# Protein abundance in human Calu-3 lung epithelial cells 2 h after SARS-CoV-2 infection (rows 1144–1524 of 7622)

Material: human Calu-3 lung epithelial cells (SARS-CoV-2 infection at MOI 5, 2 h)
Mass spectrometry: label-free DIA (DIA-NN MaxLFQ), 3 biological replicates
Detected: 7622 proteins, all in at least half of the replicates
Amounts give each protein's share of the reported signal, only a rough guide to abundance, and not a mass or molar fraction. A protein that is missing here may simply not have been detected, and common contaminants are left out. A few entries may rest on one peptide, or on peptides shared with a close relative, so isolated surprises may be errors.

1144. RECQL [P46063] [0.015%]
1145. CHMP1B [Q7LBR1] [0.015%]
1146. CRELD2 [Q6UXH1] [0.015%]
1147. DENR [O43583] [0.015%]
1148. NDUFS1 [P28331] [0.015%]
1149. RAB21 [Q9UL25] [0.015%]
1150. LAMB3 [Q13751] [0.015%]
1151. DSP [P15924] [0.015%]
1152. EPCAM [P16422] [0.015%]
1153. NUCB2 [P80303] [0.015%]
1154. LETM1 [O95202] [0.015%]
1155. TUBAL3 [A6NHL2] [0.015%]
1156. STIM1 [Q13586] [0.015%]
1157. POR [P16435] [0.015%]
1158. MX1 [P20591] [0.015%]
1159. LAMC2 [Q13753] [0.014%]
1160. CGN [Q9P2M7] [0.014%]
1161. DLAT [P10515] [0.014%]
1162. PON2 [Q15165] [0.014%]
1163. GYG1 [P46976] [0.014%]
1164. MOGS [Q13724] [0.014%]
1165. HMCN1 [Q96RW7] [0.014%]
1166. PPP1R7 [Q15435] [0.014%]
1167. CDK1 [P06493] [0.014%]
1168. PSMD9 [O00233] [0.014%]
1169. AP2A2 [O94973] [0.014%]
1170. AKR1A1 [P14550] [0.014%]
1171. HSPBP1 [Q9NZL4] [0.014%]
1172. TWF2 [Q6IBS0] [0.014%]
1173. FLII [Q13045] [0.014%]
1174. NIBAN2 [Q96TA1] [0.014%]
1175. GORASP2 [Q9H8Y8] [0.014%]
1176. DDT [P30046] [0.014%]
1177. LACTB2 [Q53H82] [0.014%]
1178. PMM2 [O15305] [0.014%]
1179. CYB5R1 [Q9UHQ9] [0.014%]
1180. LYPLA1 [O75608] [0.014%]
1181. PYCR1 [P32322] [0.014%]
1182. DECR1 [Q16698] [0.014%]
1183. SDHB [P21912] [0.014%]
1184. DPP3 [Q9NY33] [0.014%]
1185. PNPT1 [Q8TCS8] [0.014%]
1186. RP1L1 [Q8IWN7] [0.014%]
1187. LUC7L2 [Q9Y383] [0.014%]
1188. PUF60 [Q9UHX1] [0.014%]
1189. BLMH [Q13867] [0.014%]
1190. FLOT2 [Q14254] [0.014%]
1191. AP2A1 [O95782] [0.014%]
1192. BTF3L4 [Q96K17] [0.014%]
1193. IFI35 [P80217] [0.014%]
1194. UBE2Z [Q9H832] [0.014%]
1195. SF3A2 [Q15428] [0.014%]
1196. SMARCE1 [Q969G3] [0.014%]
1197. NUP98 [P52948] [0.014%]
1198. OSBP [P22059] [0.014%]
1199. HUWE1 [Q7Z6Z7] [0.014%]
1200. LARP1 [Q6PKG0] [0.014%]
1201. PSMB10 [P40306] [0.014%]
1202. ABHD11 [Q8NFV4] [0.014%]
1203. DYNLRB1 [Q9NP97] [0.014%]
1204. WRNIP1 [Q96S55] [0.014%]
1205. SEC31A [O94979] [0.014%]
1206. SARS1 [P49591] [0.014%]
1207. PDAP1 [Q13442] [0.014%]
1208. OAS3 [Q9Y6K5] [0.014%]
1209. CHMP4A [Q9BY43] [0.014%]
1210. TBC1D8B [Q0IIM8] [0.014%]
1211. UCHL5 [Q9Y5K5] [0.014%]
1212. PURB [Q96QR8] [0.014%]
1213. CIAPIN1 [Q6FI81] [0.014%]
1214. GDA [Q9Y2T3] [0.014%]
1215. MCM4 [P33991] [0.014%]
1216. TMEM165 [Q9HC07] [0.014%]
1217. GLB1 [P16278] [0.014%]
1218. CNN3 [Q15417] [0.014%]
1219. MRPL11 [Q9Y3B7] [0.014%]
1220. NDRG1 [Q92597] [0.014%]
1221. CHMP2A [O43633] [0.014%]
1222. DDX46 [Q7L014] [0.014%]
1223. ARHGAP18 [Q8N392] [0.014%]
1224. NDUFB11 [Q9NX14] [0.014%]
1225. SGPL1 [O95470] [0.014%]
1226. SCCPDH [Q8NBX0] [0.014%]
1227. SEC22B [O75396] [0.014%]
1228. UQCRFS1 [P47985] [0.014%]
1229. GET3 [O43681] [0.014%]
1230. G3BP2 [Q9UN86] [0.014%]
1231. DNAJA1 [P31689] [0.014%]
1232. RRBP1 [Q9P2E9] [0.014%]
1233. SNX12 [Q9UMY4] [0.014%]
1234. ENOPH1 [Q9UHY7] [0.014%]
1235. OCIAD2 [Q56VL3] [0.014%]
1236. AK4 [P27144] [0.013%]
1237. SF3B4 [Q15427] [0.013%]
1238. ABCD3 [P28288] [0.013%]
1239. STKLD1 [Q8NE28] [0.013%]
1240. AP1M2 [Q9Y6Q5] [0.013%]
1241. CACNG6 [Q9BXT2] [0.013%]
1242. HEXA [P06865] [0.013%]
1243. PES1 [O00541] [0.013%]
1244. BLVRA [P53004] [0.013%]
1245. YKT6 [O15498] [0.013%]
1246. ATAD3A [Q9NVI7] [0.013%]
1247. PDXK [O00764] [0.013%]
1248. TOMM20 [Q15388] [0.013%]
1249. BOP1 [Q14137] [0.013%]
1250. KLK6 [Q92876] [0.013%]
1251. ERAP1 [Q9NZ08] [0.013%]
1252. ME1 [P48163] [0.013%]
1253. NUP93 [Q8N1F7] [0.013%]
1254. SDF4 [Q9BRK5] [0.013%]
1255. SYNE2 [Q8WXH0] [0.013%]
1256. GGCT [O75223] [0.013%]
1257. PBDC1 [Q9BVG4] [0.013%]
1258. NDUFB10 [O96000] [0.013%]
1259. HMGXB3 [Q12766] [0.013%]
1260. PLOD3 [O60568] [0.013%]
1261. RAB18 [Q9NP72] [0.013%]
1262. METAP1 [P53582] [0.013%]
1263. CHORDC1 [Q9UHD1] [0.013%]
1264. CYB5A [P00167] [0.013%]
1265. ELOC [Q15369] [0.013%]
1266. PPP1CA [P62136] [0.013%]
1267. CAB39 [Q9Y376] [0.013%]
1268. FLOT1 [O75955] [0.013%]
1269. ITPR3 [Q14573] [0.013%]
1270. KIF5B [P33176] [0.013%]
1271. ANKS1B [Q7Z6G8] [0.013%, found in 2 of 3]
1272. TPP1 [O14773] [0.013%]
1273. UMPS [P11172] [0.013%]
1274. HLA-DRA [P01903] [0.013%]
1275. XPNPEP1 [Q9NQW7] [0.013%]
1276. DCUN1D1 [Q96GG9] [0.013%]
1277. DNPEP [Q9ULA0] [0.013%]
1278. RTRAF [Q9Y224] [0.013%]
1279. SDF2L1 [Q9HCN8] [0.013%]
1280. CTSZ [Q9UBR2] [0.013%]
1281. CAMTA1 [Q9Y6Y1] [0.013%, found in 2 of 3]
1282. ATP6V1A [P38606] [0.013%]
1283. AFG3L2 [Q9Y4W6] [0.013%]
1284. RALA [P11233] [0.013%]
1285. XPOT [O43592] [0.013%]
1286. PRXL2A [Q9BRX8] [0.013%]
1287. PTPN1 [P18031] [0.013%]
1288. RSU1 [Q15404] [0.013%]
1289. QSOX1 [O00391] [0.013%]
1290. PSPH [P78330] [0.013%]
1291. MCM6 [Q14566] [0.013%]
1292. WIPF2 [Q8TF74] [0.013%]
1293. CPD [O75976] [0.013%]
1294. AGPS [O00116] [0.013%]
1295. MRPL21 [Q7Z2W9] [0.013%]
1296. ITGB4 [P16144] [0.013%]
1297. SNX2 [O60749] [0.013%]
1298. CPT1A [P50416] [0.013%]
1299. TSG101 [Q99816] [0.013%]
1300. SNRNP200 [O75643] [0.013%]
1301. USP10 [Q14694] [0.013%]
1302. ALG1 [Q9BT22] [0.013%]
1303. SEC23A [Q15436] [0.013%]
1304. SPINT2 [O43291] [0.013%]
1305. DYNC1I2 [Q13409] [0.013%]
1306. CTSL [P07711] [0.013%]
1307. SH3KBP1 [Q96B97] [0.013%]
1308. BAX [Q07812] [0.013%]
1309. STRAP [Q9Y3F4] [0.013%]
1310. OGDH [Q02218] [0.013%]
1311. RPRD1B [Q9NQG5] [0.013%]
1312. ACOT9 [Q9Y305] [0.013%]
1313. CYFIP1 [Q7L576] [0.012%]
1314. HDAC2 [Q92769] [0.012%]
1315. SRRT [Q9BXP5] [0.012%]
1316. EFHD2 [Q96C19] [0.012%]
1317. PPME1 [Q9Y570] [0.012%]
1318. ITGA2 [E7EMF1] [0.012%]
1319. SUGT1 [Q9Y2Z0] [0.012%]
1320. EDF1 [O60869] [0.012%]
1321. PCMT1 [P22061] [0.012%]
1322. PCNP [Q8WW12] [0.012%]
1323. PPID [Q08752] [0.012%]
1324. DR1 [Q01658] [0.012%]
1325. UQCRH [P07919] [0.012%]
1326. TOMM70 [O94826] [0.012%]
1327. CYC1 [P08574] [0.012%]
1328. VBP1 [P61758] [0.012%]
1329. GSDMD [P57764] [0.012%]
1330. UBLCP1 [Q8WVY7] [0.012%]
1331. GULP1 [Q9UBP9] [0.012%]
1332. MT-ATP6 [P00846] [0.012%]
1333. EPHX1 [P07099] [0.012%]
1334. PHF5A [Q7RTV0] [0.012%]
1335. UFD1 [Q92890] [0.012%]
1336. DYNC1LI2 [O43237] [0.012%]
1337. DUT [P33316] [0.012%]
1338. AGRN [O00468] [0.012%]
1339. UFM1 [P61960] [0.012%]
1340. PFKFB3 [Q16875] [0.012%]
1341. RHOC [P08134] [0.012%]
1342. NNT [Q13423] [0.012%]
1343. SRM [P19623] [0.012%]
1344. CARMIL1 [Q5VZK9] [0.012%]
1345. POLR2E [P19388] [0.012%]
1346. RPL37A [P61513] [0.012%]
1347. LEMD2 [Q8NC56] [0.012%]
1348. ADAM9 [Q13443] [0.012%]
1349. TIPRL [O75663] [0.012%]
1350. SRP68 [Q9UHB9] [0.012%]
1351. SCD [O00767] [0.012%]
1352. STK39 [Q9UEW8] [0.012%]
1353. TAF15 [Q92804] [0.012%]
1354. NCK1 [P16333] [0.012%]
1355. HIP1R [O75146] [0.012%]
1356. ACSL4 [O60488] [0.012%]
1357. MVB12A [Q96EY5] [0.012%]
1358. ADCY7 [F5H699] [0.012%]
1359. NDUFS2 [O75306] [0.012%]
1360. PIP4K2C [Q8TBX8] [0.012%]
1361. PGM2 [Q96G03] [0.012%]
1362. EIF3M [Q7L2H7] [0.012%]
1363. RAB35 [Q15286] [0.012%]
1364. PABPC4 [Q13310] [0.012%]
1365. CBX5 [P45973] [0.012%]
1366. BDH1 [Q02338] [0.012%]
1367. GTF2I [P78347] [0.012%]
1368. PLD3 [Q8IV08] [0.012%]
1369. GET4 [Q7L5D6] [0.012%]
1370. RBM12 [Q9NTZ6] [0.012%]
1371. SEC62 [Q99442] [0.012%]
1372. EPS8 [Q12929] [0.012%]
1373. SPTLC1 [O15269] [0.012%]
1374. ACAA1 [P09110] [0.012%]
1375. HCFC1 [P51610] [0.012%]
1376. TPD52 [P55327] [0.012%]
1377. AFDN [H0Y8U8] [0.012%]
1378. SNRNP40 [Q96DI7] [0.012%]
1379. DNAJC7 [Q99615] [0.012%]
1380. HMGA2 [P52926] [0.012%]
1381. P4HA2 [O15460] [0.012%]
1382. RAD23A [P54725] [0.011%]
1383. COASY [Q13057] [0.011%]
1384. VIRMA [Q69YN4] [0.011%]
1385. GCA [P28676] [0.011%]
1386. RRS1 [Q15050] [0.011%]
1387. RAB1A [P62820] [0.011%]
1388. UQCRQ [O14949] [0.011%]
1389. HLA-DRB1 [P01911] [0.011%]
1390. SRI [P30626] [0.011%]
1391. SUCLA2 [Q9P2R7] [0.011%]
1392. SEC61B [P60468] [0.011%]
1393. SRP9 [P49458] [0.011%]
1394. ERAP2 [Q6P179] [0.011%]
1395. RAP1B [F5GZG1] [0.011%]
1396. YIF1A [O95070] [0.011%]
1397. DNM1L [O00429] [0.011%]
1398. USP9X [Q93008] [0.011%]
1399. ATL3 [Q6DD88] [0.011%]
1400. SRPRB [Q9Y5M8] [0.011%]
1401. PRPF6 [O94906] [0.011%]
1402. GTPBP4 [Q9BZE4] [0.011%]
1403. PIGR [P01833] [0.011%]
1404. HNRNPUL2 [Q1KMD3] [0.011%]
1405. ARFIP1 [P53367] [0.011%]
1406. TCEA1 [P23193] [0.011%]
1407. PCK2 [Q16822] [0.011%]
1408. LSM1 [O15116] [0.011%]
1409. LSM7 [Q9UK45] [0.011%]
1410. SRSF11 [Q05519] [0.011%]
1411. EIF1AX [P47813] [0.011%]
1412. PCYOX1 [Q9UHG3] [0.011%]
1413. PSMF1 [Q92530] [0.011%]
1414. MRPL40 [Q9NQ50] [0.011%]
1415. BRIX1 [Q8TDN6] [0.011%]
1416. UFC1 [Q9Y3C8] [0.011%]
1417. GNS [P15586] [0.011%]
1418. NDUFV1 [P49821] [0.011%]
1419. MSH2 [P43246] [0.011%]
1420. SLC25A10 [Q9UBX3] [0.011%]
1421. GALNT7 [Q86SF2] [0.011%]
1422. GSPT2 [Q8IYD1] [0.011%]
1423. RCN2 [Q14257] [0.011%]
1424. EIF3J [O75822] [0.011%]
1425. IDH3B [O43837] [0.011%]
1426. SF3A3 [Q12874] [0.011%]
1427. ERLIN1 [O75477] [0.011%]
1428. LYPLAL1 [Q5VWZ2] [0.011%]
1429. LRRC47 [Q8N1G4] [0.011%]
1430. KTN1 [Q86UP2] [0.011%]
1431. HK1 [P19367] [0.011%]
1432. CLPTM1 [O96005] [0.011%]
1433. OCIAD1 [Q9NX40] [0.011%]
1434. CCNK [O75909] [0.011%]
1435. YY1 [P25490] [0.011%]
1436. SON [P18583] [0.011%]
1437. TOP2B [Q02880] [0.011%]
1438. ZC3H15 [Q8WU90] [0.011%]
1439. NLN [Q9BYT8] [0.011%]
1440. CTH [P32929] [0.011%]
1441. U2SURP [O15042] [0.011%]
1442. CSDE1 [O75534] [0.011%]
1443. MRRF [Q96E11] [0.011%]
1444. CPSF7 [Q8N684] [0.011%]
1445. MRPL15 [Q9P015] [0.011%]
1446. ATP6V1E1 [P36543] [0.011%]
1447. SEPTIN10 [Q9P0V9] [0.011%]
1448. CPVL [Q9H3G5] [0.011%]
1449. SEPHS1 [P49903] [0.011%]
1450. HDHD5 [Q9BXW7] [0.011%]
1451. MRPL19 [P49406] [0.011%]
1452. UBA5 [Q9GZZ9] [0.011%]
1453. GLG1 [Q92896] [0.011%]
1454. CARHSP1 [Q9Y2V2] [0.011%]
1455. PSPC1 [Q8WXF1] [0.011%]
1456. REXO2 [Q9Y3B8] [0.011%]
1457. KYAT3 [Q6YP21] [0.011%]
1458. DHX36 [Q9H2U1] [0.011%]
1459. CD46 [P15529] [0.011%]
1460. PTPA [Q15257] [0.011%]
1461. TRMT112 [Q9UI30] [0.011%]
1462. NDUFS8 [O00217] [0.011%]
1463. IST1 [P53990] [0.011%]
1464. CA2 [P00918] [0.011%]
1465. CSRP1 [P21291] [0.011%]
1466. PPCS [Q9HAB8] [0.011%]
1467. CNIH4 [Q9P003] [0.011%]
1468. HSDL2 [Q6YN16] [0.011%]
1469. CHCHD3 [Q9NX63] [0.011%]
1470. DCTN2 [Q13561] [0.011%]
1471. PIN4 [Q9Y237] [0.011%]
1472. EIF2AK2 [P19525] [0.011%]
1473. PDLIM5 [Q96HC4] [0.011%]
1474. PPP1R12A [O14974] [0.011%]
1475. ACBD3 [Q9H3P7] [0.011%]
1476. NDUFS4 [O43181] [0.01%]
1477. HLA-C [P10321] [0.01%]
1478. UBTF [P17480] [0.01%]
1479. CSTF2 [P33240] [0.01%]
1480. FAM162A [Q96A26] [0.01%]
1481. TJP2 [Q9UDY2] [0.01%]
1482. CALB2 [P22676] [0.01%]
1483. BPNT1 [O95861] [0.01%]
1484. DDX18 [Q9NVP1] [0.01%]
1485. CYBA [P13498] [0.01%]
1486. DFFA [O00273] [0.01%]
1487. LNPEP [Q9UIQ6] [0.01%]
1488. CEPT1 [Q9Y6K0] [0.01%]
1489. CSK [P41240] [0.01%]
1490. SRP54 [P61011] [0.01%]
1491. PLOD2 [O00469] [0.01%]
1492. DPM1 [O60762] [0.01%]
1493. YARS2 [Q9Y2Z4] [0.01%]
1494. BCAT2 [O15382] [0.01%]
1495. NME3 [Q13232] [0.01%]
1496. ACTR1A [P61163] [0.01%]
1497. DDX27 [Q96GQ7] [0.01%]
1498. PAK1 [Q13153] [0.01%]
1499. XPO5 [Q9HAV4] [0.01%]
1500. SMARCB1 [Q12824] [0.01%]
1501. ALDH1L2 [Q3SY69] [0.01%]
1502. LSM12 [Q3MHD2] [0.01%]
1503. PIR [O00625] [0.01%]
1504. TOLLIP [Q9H0E2] [0.01%]
1505. CDC5L [Q99459] [0.01%]
1506. WDR36 [Q8NI36] [0.01%]
1507. TSPAN8 [P19075] [0.01%]
1508. NUDCD1 [Q96RS6] [0.01%]
1509. CLIC4 [Q9Y696] [0.01%]
1510. MPST [P25325] [0.01%]
1511. ERG28 [Q9UKR5] [0.01%]
1512. ATP6V0C [P27449] [0.01%]
1513. NAE1 [Q13564] [0.01%]
1514. PICALM [H0YD48] [0.01%]
1515. SERPINB8 [P50452] [0.01%]
1516. HDAC1 [Q13547] [0.01%]
1517. FAHD1 [Q6P587] [0.01%]
1518. PYCR2 [Q96C36] [0.01%]
1519. ARSJ [Q5FYB0] [0.01%, found in 2 of 3]
1520. TRMT10C [Q7L0Y3] [0.01%]
1521. GLRX5 [Q86SX6] [0.01%]
1522. VPS4A [Q9UN37] [0.01%]
1523. MRPL9 [Q9BYD2] [0.01%]
1524. ITGAV [P06756] [0.01%]